# Mus musculus Cell division cycle-associated protein 2 (Cdca2) [Q14B71]

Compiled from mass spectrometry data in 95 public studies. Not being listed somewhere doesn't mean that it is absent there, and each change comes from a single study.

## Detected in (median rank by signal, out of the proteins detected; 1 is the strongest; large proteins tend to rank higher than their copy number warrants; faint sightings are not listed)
- E0771 cells: rank 1300 of 6000 (1 study)
- induced regulatory T cells: rank 1100 of 3800 (1 study)
- B cells: rank 2200 of 7500 (1 study)
- ML-1 cells: rank 2200 of 7000 (1 study)
- Hoxb8 progenitor cells: rank 1800 of 4800 (1 study)
- lymph node T cells: rank 2200 of 7000 (1 study)
- blood progenitor cells: rank 2700 of 8300 (1 study)
- retinal progenitor cells: rank 2300 of 4700 (1 study)
- MutuDC cells: rank 2700 of 6400 (1 study)
- T cells: rank 3000 of 6800 (2 studies, 2400 to 3600)
- posterior presomitic mesoderm: rank 3200 of 7400 (1 study)
- Th2 cells: rank 3200 of 7200 (2 studies, 3000 to 3400)
- embryo: rank 2900 of 5700 (1 study)
- anterior presomitic mesoderm: rank 3400 of 7500 (1 study)
- CD8+ T cells: rank 3300 of 7000 (6 studies, 2700 to 4500)
- head: rank 3000 of 5800 (1 study)
- gastruloids: rank 2900 of 5500 (1 study)
- embryonic stem cells: rank 2800 of 5000 (20 studies, middle half 2000 to 3100)
- bone marrow monocytes: rank 2600 of 4200 (1 study)
- somites: rank 3500 of 7500 (1 study)
- Neuro-2a cells: rank 3500 of 7200 (2 studies, 2100 to 4900)
- MIN6 cells: rank 3700 of 8300 (1 study)
- pluripotent stem cells: rank 3700 of 7000 (1 study)
- neural stem cells: rank 3600 of 6200 (2 studies, 1400 to 5900)
- B16-F10 cells: rank 4100 of 7400 (1 study)
- Ba/F3 cells: rank 3600 of 5700 (1 study)
- CGR8 cells: rank 3700 of 6000 (1 study)
- J774A.1 cells: rank 3700 of 5900 (1 study)
- cytotoxic T cells: rank 4000 of 6700 (4 studies, 3700 to 4100)
- embryonic fibroblasts: rank 4200 of 7300 (6 studies, 2000 to 5800)
- thymus: rank 4400 of 8000 (1 study)
- CD4+ T cells: rank 4300 of 7400 (2 studies, 4100 to 4600)
- bone marrow-derived macrophages: rank 4600 of 7800 (1 study)
- mast cells: rank 4500 of 6600 (1 study)
- round spermatids: rank 4800 of 7000 (1 study)

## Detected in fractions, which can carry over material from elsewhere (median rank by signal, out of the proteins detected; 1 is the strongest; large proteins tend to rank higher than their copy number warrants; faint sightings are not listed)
- T-cell blasts, exosomes: rank 220 of 3100 (1 study)
- T-cell blasts, T-cell immunological synaptosomes: rank 520 of 3300 (1 study)
- embryonic stem cells, nucleus: rank 880 of 4900 (2 studies, 760 to 990)
- embryonic stem cells, mitotic chromosomes: rank 710 of 3100 (1 study)
- embryonic stem cells, chromatin: rank 770 of 3500 (5 studies, 550 to 970)
- embryonic stem cells, nuclear extract: rank 840 of 3800 (1 study)
- early differentiated embryonic stem cells, chromatin: rank 940 of 4200 (1 study)
- epiblast stem cells, chromatin: rank 1000 of 4000 (1 study)
- pluripotent stem cells, chromatin: rank 1300 of 5600 (1 study)

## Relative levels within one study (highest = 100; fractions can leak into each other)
- fractions of neural stem cells: nucleus 100, whole 27, cytosol 10

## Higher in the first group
- anti-CD40 (40 h) vs naive — B cells purified from lymph nodes of adult C57BL/6 mice — quantified only in CD40 (n=3)
- anti-CD40 + IL-4 (40 h) vs naive — B cells purified from lymph nodes of adult C57BL/6 mice — quantified only in CD40 + IL-4 (n=3)
- anti-IgM (40 h) vs naive — B cells purified from lymph nodes of adult C57BL/6 mice — quantified only in IgM (n=3)
- anti-IgM + anti-CD40 (40 h) vs naive — B cells purified from lymph nodes of adult C57BL/6 mice — quantified only in IgM + CD40 (n=3); this study has 2 more such comparisons
- chronic inflammation vs control, in CD11b-low precursors — Ly6C-high CD11b-low monocytes (homeostatic osteoclast precursors) sorted from bone marrow of mice — 1.5x (n=4)
- Acly shRNA knockdown vs control — mouse C3H10T1/2 cells — 1.7x (n=3)
- late G1 (high phospho-Rb) vs G0/early G1 (low phospho-Rb) — activated OT-1 CD8 T cells expanded in culture from mouse lymph nodes, fixed and sorted by cell cycle phase — 2x (n=3)
- S phase vs late G1 phase — activated OT-1 CD8 T cells expanded in culture from mouse lymph nodes, fixed and sorted by cell cycle phase — 1.5x (n=3)
- G2 and M phase vs late G1 phase — activated OT-1 CD8 T cells expanded in culture from mouse lymph nodes, fixed and sorted by cell cycle phase — 1.9x (n=3)
- CD3/CD28 stimulation for 48 h vs not stimulated, Foxk1 knockout — CD8+ T cells from wild-type mice — quantified only in KO 48 h (n=4)
- 24 h of epiblast-like cell induction vs untreated — mouse embryonic stem cells (E14TG2a) differentiated towards epiblast-like cells — 1.8x (n=4)
- epiblast-like cells (48 h differentiation) vs naive embryonic stem cells, both wild type — epiblast-like cells differentiated for 48 h from mouse J1 embryonic stem cells vs naive mouse J1 embryonic stem cells cultured in 2i/LIF — 1.9x (n=3)
- wild-type Citrobacter rodentium infection vs uninfected — intestinal epithelial cells isolated from the colon of mice — 2.2x (n=2)
- tirapazamine-resistant subline (kept in 5 µM tirapazamine) vs parental line — mouse MH22a hepatoma cells — 1.5x (n=3)
- G2 and M phase vs G1 phase — mouse NIH3T3 fibroblasts, fixed and sorted by cell cycle phase — quantified only in 3T3 G2M (n=4)
- early pachytene vs zygotene spermatocytes — sorted male germ cells from mouse testis — 15x (n=3)
- hypoxia vs normoxia, wild type — murine T cells — 1.7x (n=4)

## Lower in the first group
- Myc knockout vs control — splenic follicular B cells from mice, sorted and activated in culture with anti-IgM and IL-4 for 24 h — quantified only in Control (n=3)
- rapamycin vs no rapamycin, both with anti-IgM + anti-CD40 + IL-4 — primary B cells from mouse lymph nodes, activated in culture — quantified only in IgM+CD40+IL-4 (n=3)
- TLR9 ligand added vs none, in wild-type B cells stimulated with anti-IgM and anti-CD40 — splenic CD23+ B cells from mice, purified and stimulated in vitro — 1.7x (n=4)
- TLR9 ligand added vs none, in Rock1 knockout B cells stimulated with anti-IgM and anti-CD40 — splenic CD23+ B cells from mice, purified and stimulated in vitro — 1.9x (n=4)
- midostaurin (100 nM, 24 h) vs untreated — subcellular fractions of mouse Ba/F3 cells expressing FLT3-ITD in the juxtamembrane domain — 3.9x (n=4)
- adenine-induced chronic kidney disease vs control diet, both vehicle-treated — tibial bone marrow of adult male C57BL/6JCrl mice — 1.6x (n=5)
- Compound 27 Elovl1 inhibitor (7 days) vs vehicle — membrane fraction of bone marrow cells from INR leukemic mice co-cultured with bone marrow endothelial cells — quantified only in 7 d vehicle (n=3)
- 24 h starvation vs untreated — cultured Kras-driven mouse cancer cells (PMXS vector control line) — 1.4x (n=3)
- C. rodentium-attached vs non-attached cells, wild-type infection at 6 dpi — EpCAM+ colonic epithelial cells sorted from distal colon of C57BL/6 mice — 2.5x (n=3)
- day 3 vs day 0 of reprogramming, wild-type — mouse embryonic fibroblasts and early iPSC colonies during reprogramming with Yamanaka factors — 1.6x (n=3)
- LB100 vs control shRNA without drug, both after 3 h telomere uncapping at 37 °C — TRF2ts Trf2-/-;p53-/- mouse embryonic fibroblasts — 1.5x (n=3)
- Ctu1 knockout vs control, both with 50 nM rapamycin — mouse EPP2 pancreatic cancer cells with doxycycline-induced Cas9 — 2.1x (n=5)
- Elp3 knockout vs control, both with 50 nM rapamycin — mouse EPP2 pancreatic cancer cells with doxycycline-induced Cas9 — 2.3x (n=5)
- 50 nM rapamycin (40 h) vs DMSO in Ctu1 knockout cells — mouse EPP2 pancreatic cancer cells with doxycycline-induced Cas9 — 1.8x (n=5)
- 50 nM rapamycin (40 h) vs DMSO in Elp3 knockout cells — mouse EPP2 pancreatic cancer cells with doxycycline-induced Cas9 — 1.7x (n=5)
- 72 h vs 0 h — mouse embryonic stem cell-derived gastruloids — 1.6x (n=3)
- 120 h vs 0 h — mouse embryonic stem cell-derived gastruloids — 1.7x (n=3)
- day 4 neutrophils vs day 0 progenitors, control cells — neutrophils differentiated from mouse Hoxb8 cells for 4 days vs mouse Hoxb8 cell-derived progenitors, before differentiation — quantified only in d0 control (n=3)
- Mycobacterium tuberculosis infection (MOI 5, 24 h) vs uninfected — J774.2 mouse macrophage cells — 2.4x (n=3)
- IL-4 and IL-33 vs untreated — cultured primary mouse mast cells — 1.6x (n=4)
- IgE, IL-4 and IL-33 vs untreated — cultured primary mouse mast cells — 1.5x (n=4)
- CpG vs mock — MutuDC dendritic cell line from mouse — 2.7x (n=3)
- LPS vs untreated, in ROSA control knockout cells — RAW264.7-Dox-Cas9 mouse macrophage cells with Cas9 induced by doxycycline — 2.8x (n=3)
- round spermatids vs late diplotene spermatocytes — sorted male germ cells from mouse testis — 3.5x (n=3)
- zygotene vs leptotene spermatocytes — sorted male germ cells from mouse testis — 3.7x (n=3)
- 4 weeks vs 1 week of age — spleen of C57BL/6J mice — 2.6x (n=10)
- fluvastatin pre-treatment vs none, both LPS + IL-4 in normal medium — splenic B cells from adult C57BL/6J mice — 2.4x (n=4)

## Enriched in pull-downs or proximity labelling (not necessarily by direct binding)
- Mta3-FLAG pull-down vs untagged control pull-down — anti-FLAG pull-downs from nuclear extracts of mouse E14 embryonic stem cells — 3.1x (n=3, technical repeats)
- CBX1 reader-BASU pull-down vs nuclear BASU alone — streptavidin pull-downs of nuclear lysates from mouse embryonic stem cells expressing BASU-tagged constructs — 3.8x (n=4)
- CBX7 reader-BASU pull-down vs nuclear BASU alone — streptavidin pull-downs of nuclear lysates from mouse embryonic stem cells expressing BASU-tagged constructs — 2.7x (n=4)
- MBD1 MBD reader-BASU pull-down vs nuclear BASU alone — streptavidin pull-downs of nuclear lysates from mouse embryonic stem cells expressing BASU-tagged constructs — 2.2x (n=4)
- MCM2-TurboID pull-down vs control — streptavidin pull-downs of biotinylated proteins from S-phase synchronized mouse NIH3T3 cells — 600x (n=2)
- POLE3-TurboID pull-down vs control — streptavidin pull-downs of biotinylated proteins from S-phase synchronized mouse NIH3T3 cells — 1100x (n=2)
- POLE4-TurboID pull-down vs control — streptavidin pull-downs of biotinylated proteins from S-phase synchronized mouse NIH3T3 cells — 720x (n=2)

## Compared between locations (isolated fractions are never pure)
- nucleus vs whole cell input — mouse neural stem cells — 3.7x higher (n=4)
- nucleus vs cytosol — mouse neural stem cells — 8.3x higher (n=4)
- exosomes vs parental cell lysate — Mus musculus T-cell blasts — 470x higher (n=3)
- TIS vs parental cell lysate — Mus musculus T-cell blasts — quantified only in CD8 TIS (n=3)
- exosomes vs parental cell lysate — Mus musculus T-cell blasts — quantified only in CD8 exosomes (n=3)

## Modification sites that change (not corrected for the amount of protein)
- S122 phosphorylation (Q14B71): etoposide (0.5 µM, 4 h) vs untreated — mouse embryonic stem cells grown in SILAC medium — 11x lower (n=2)
- S165 phosphorylation (Q14B71): etoposide (0.5 µM, 4 h) vs untreated — mouse embryonic stem cells grown in SILAC medium — 3x lower (n=2)
- S206 phosphorylation (Q14B71): 4OHT induction of cRAF-ErT2 (2 h) vs non-induced, both with DMSO — Erk1-knockout, Erk2-null mouse embryonic stem cells expressing analogue-sensitive Erk2 Q103A and inducible cRAF-ErT2 — 2.4x higher (n=3)
- S206 phosphorylation (Q14B71): 1-NM-PP1 vs DMSO pretreatment, both with 4OHT induction — Erk1-knockout, Erk2-null mouse embryonic stem cells expressing analogue-sensitive Erk2 Q103A and inducible cRAF-ErT2 — 1.9x lower (n=3)
- S207 phosphorylation (Q14B71): 4OHT induction of cRAF-ErT2 (2 h) vs non-induced, both with DMSO — Erk1-knockout, Erk2-null mouse embryonic stem cells expressing analogue-sensitive Erk2 Q103A and inducible cRAF-ErT2 — 3.5x higher (n=3)
- S210 phosphorylation (Q14B71): 4OHT induction of cRAF-ErT2 (2 h) vs non-induced, both with DMSO — Erk1-knockout, Erk2-null mouse embryonic stem cells expressing analogue-sensitive Erk2 Q103A and inducible cRAF-ErT2 — 2.4x lower (n=3)
- S238 phosphorylation (Q14B71): etoposide (0.5 µM, 4 h) vs untreated — mouse embryonic stem cells grown in SILAC medium — 3.7x lower (n=2)
- S286 phosphorylation (Q14B71): Ybx1 shRNA knockdown vs non-targeting shRNA — mouse Ba/F3 pro-B cells expressing JAK2 V617F — 2.1x higher (n=4)
- S296 phosphorylation (Q14B71): quizartinib (24 h) vs untreated — mouse Ba/F3 cells expressing FLT3-ITD with the insertion in the juxtamembrane domain — 3.6x lower (n=4)
- S296 phosphorylation (Q14B71): 4OHT induction of cRAF-ErT2 (2 h) vs non-induced, both with DMSO — Erk1-knockout, Erk2-null mouse embryonic stem cells expressing analogue-sensitive Erk2 Q103A and inducible cRAF-ErT2 — 1.3x lower (n=3)
- S306 phosphorylation (Q14B71): JAK2 V617F vs wild-type JAK2, both untreated — mouse Ba/F3 pro-B cells expressing JAK2 — 2.3x higher (n=4)
- S314 phosphorylation (Q14B71): 4OHT induction of cRAF-ErT2 (2 h) vs non-induced, both with DMSO — Erk1-knockout, Erk2-null mouse embryonic stem cells expressing analogue-sensitive Erk2 Q103A and inducible cRAF-ErT2 — 1.4x higher (n=3)
- S315 phosphorylation (Q14B71): 4OHT induction of cRAF-ErT2 (2 h) vs non-induced, both with DMSO — Erk1-knockout, Erk2-null mouse embryonic stem cells expressing analogue-sensitive Erk2 Q103A and inducible cRAF-ErT2 — 1.3x higher (n=3)
- S390 phosphorylation (Q14B71): etoposide (0.5 µM, 4 h) vs untreated — mouse embryonic stem cells grown in SILAC medium — 1.8x lower (n=2)
- S572 phosphorylation (Q14B71): etoposide (0.5 µM, 4 h) vs untreated — mouse embryonic stem cells grown in SILAC medium — 2.3x lower (n=2)
- S572 phosphorylation (Q14B71): 4OHT induction of cRAF-ErT2 (2 h) vs non-induced, both with DMSO — Erk1-knockout, Erk2-null mouse embryonic stem cells expressing analogue-sensitive Erk2 Q103A and inducible cRAF-ErT2 — 1.6x higher (n=3)
- S626 phosphorylation (Q14B71): Ybx1 shRNA knockdown vs non-targeting shRNA — mouse Ba/F3 pro-B cells expressing JAK2 V617F — 1.7x higher (n=4)
- S626 phosphorylation (Q14B71): day 3 vs day 1 after plating, wild-type Erk1 — mouse NIH3T3 cell clones stably expressing human Erk1 — 4.2x lower (n=3)
- S758 phosphorylation (Q14B71): JAK2 V617F vs wild-type JAK2, both untreated — mouse Ba/F3 pro-B cells expressing JAK2 — 2.1x higher (n=4)
- S758 phosphorylation (Q14B71): Ybx1 shRNA knockdown vs non-targeting shRNA — mouse Ba/F3 pro-B cells expressing JAK2 V617F — 1.6x higher (n=4)
- S758 phosphorylation (Q14B71): quizartinib (24 h) vs untreated — mouse Ba/F3 cells expressing FLT3-ITD with the insertion in the juxtamembrane domain — 2.4x lower (n=4)
- S758 phosphorylation (Q14B71): day 3 vs day 1 after plating, Erk1 R84H — mouse NIH3T3 cell clones stably expressing human Erk1 — 2.2x lower (n=3)
- S758 phosphorylation (Q14B71): day 3 vs day 1 after plating, Erk1 R84S — mouse NIH3T3 cell clones stably expressing human Erk1 — 3.3x lower (n=3)
- S886 phosphorylation (Q14B71): cisplatin (5 µM, 4 h) vs untreated — mouse embryonic stem cells grown in SILAC medium — 1.6x lower (n=6)
- S886 phosphorylation (Q14B71): etoposide (0.5 µM, 4 h) vs untreated — mouse embryonic stem cells grown in SILAC medium — 4.6x lower (n=2)
- S950 phosphorylation (Q14B71): 6 h of epiblast-like cell induction vs untreated — mouse embryonic stem cells (E14TG2a) differentiated towards epiblast-like cells — quantified only in 6 h (n=4)
- S950 phosphorylation (Q14B71): etoposide (0.5 µM, 4 h) vs untreated — mouse embryonic stem cells grown in SILAC medium — 1.9x lower (n=2)
- T49 phosphorylation (Q14B71): 6 h of epiblast-like cell induction vs untreated — mouse embryonic stem cells (E14TG2a) differentiated towards epiblast-like cells — quantified only in 6 h (n=4)
- T70 phosphorylation (Q14B71): 6 h of epiblast-like cell induction vs untreated — mouse embryonic stem cells (E14TG2a) differentiated towards epiblast-like cells — quantified only in 6 h (n=4)